## Lipids of the distal small intestine of uninfected C57BL/6J mice, negative-ion mode

Distal small intestine tissue from uninfected C57BL/6J control mice was collected as part of a study on infection with the protozoan parasite Giardia intestinalis. Lipids were extracted in organic solvent and profiled by reversed-phase LC-MS in negative-ion mode, which captures free fatty acids, ethanolamine phospholipids and ceramides.

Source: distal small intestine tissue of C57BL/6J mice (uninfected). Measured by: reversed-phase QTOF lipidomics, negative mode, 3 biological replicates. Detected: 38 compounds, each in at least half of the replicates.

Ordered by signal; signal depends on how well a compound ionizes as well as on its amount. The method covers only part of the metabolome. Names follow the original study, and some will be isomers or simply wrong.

{"Rank": 1, "Compound": "FA 18:1", "Found in": "3/3"}
{"Rank": 2, "Compound": "Cer 34:1;O2", "Found in": "3/3"}
{"Rank": 3, "Compound": "PE 38:4", "Found in": "3/3"}
{"Rank": 4, "Compound": "Arachidonic acid", "Found in": "3/3"}
{"Rank": 5, "Compound": "PE 36:2", "Found in": "3/3"}
{"Rank": 6, "Compound": "DHA", "Found in": "3/3"}
{"Rank": 7, "Compound": "LPC 16:0", "Found in": "3/3"}
{"Rank": 8, "Compound": "PC 34:2", "Found in": "3/3"}
{"Rank": 9, "Compound": "PC 36:2", "Found in": "3/3"}
{"Rank": 10, "Compound": "LPC 18:0", "Found in": "3/3"}
{"Rank": 11, "Compound": "SM 34:1;O2", "Found in": "3/3"}
{"Rank": 12, "Compound": "PC 36:4", "Found in": "3/3"}
{"Rank": 13, "Compound": "PE 36:4", "Found in": "3/3"}
{"Rank": 14, "Compound": "PC 34:1", "Found in": "3/3"}
{"Rank": 15, "Compound": "Cer 34:0;O2", "Found in": "3/3"}
{"Rank": 16, "Compound": "Dihomo-gamma-linolenic acid", "Found in": "3/3"}
{"Rank": 17, "Compound": "PE 38:6", "Found in": "3/3"}
{"Rank": 18, "Compound": "PC 36:3", "Found in": "3/3"}
{"Rank": 19, "Compound": "PC 36:1", "Found in": "3/3"}
{"Rank": 20, "Compound": "PC 38:4", "Found in": "3/3"}
{"Rank": 21, "Compound": "Cer 42:2;O2", "Found in": "3/3"}
{"Rank": 22, "Compound": "PE 36:3", "Found in": "3/3"}
{"Rank": 23, "Compound": "EPA", "Found in": "3/3"}
{"Rank": 24, "Compound": "FA 20:1", "Found in": "3/3"}
{"Rank": 25, "Compound": "PE P-38:4 or PE O-38:5", "Found in": "3/3"}
{"Rank": 26, "Compound": "PE O-40:6 or PE P-40:5", "Found in": "3/3"}
{"Rank": 27, "Compound": "PE 34:1", "Found in": "3/3"}
{"Rank": 28, "Compound": "Cer 42:1;O2", "Found in": "3/3"}
{"Rank": 29, "Compound": "PE O-38:3", "Found in": "3/3"}
{"Rank": 30, "Compound": "PE 34:2", "Found in": "3/3"}
{"Rank": 31, "Compound": "PE O-40:7", "Found in": "3/3"}
{"Rank": 32, "Compound": "PE P-36:4 or PE O-36:5", "Found in": "3/3"}
{"Rank": 33, "Compound": "FA 24:0", "Found in": "3/3"}
{"Rank": 34, "Compound": "PC 40:6", "Found in": "3/3"}
{"Rank": 35, "Compound": "PC 38:6", "Found in": "2/3"}
{"Rank": 36, "Compound": "Cer 40:1;O2", "Found in": "2/3"}
{"Rank": 37, "Compound": "SM 42:2;O2", "Found in": "2/3"}
{"Rank": 38, "Compound": "Cer 33:1;O2", "Found in": "2/3"}

Free oleic acid (FA 18:1) ranks first, followed by ceramide Cer 34:1;O2 and PE 38:4. Polyunsaturated free fatty acids such as arachidonic acid, DHA, EPA and dihomo-gamma-linolenic acid also appear. Free fatty acid levels in gut tissue can be affected by dietary fat and by lipolysis after excision.